## Glyceraldehyde-3-phosphate dehydrogenase (gap) in Mycobacterium tuberculosis [P9WN83]

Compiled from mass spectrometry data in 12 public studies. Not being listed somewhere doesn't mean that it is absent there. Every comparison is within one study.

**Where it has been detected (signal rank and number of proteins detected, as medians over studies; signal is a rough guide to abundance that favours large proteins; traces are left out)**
* cultured cells; no. 61 of 2000 (11 studies, middle half 54 to 75)

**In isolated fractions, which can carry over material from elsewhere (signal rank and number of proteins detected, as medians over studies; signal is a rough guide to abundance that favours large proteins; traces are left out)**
* cultured cells, culture medium; no. 76 of 760 (2 studies, 46 to 100)

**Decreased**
* culture filtrate of Mycobacterium tuberculosis clinical isolate S169 cultures; acid stress pH 4.5 vs pH 6.5: 3.9-fold (n=3)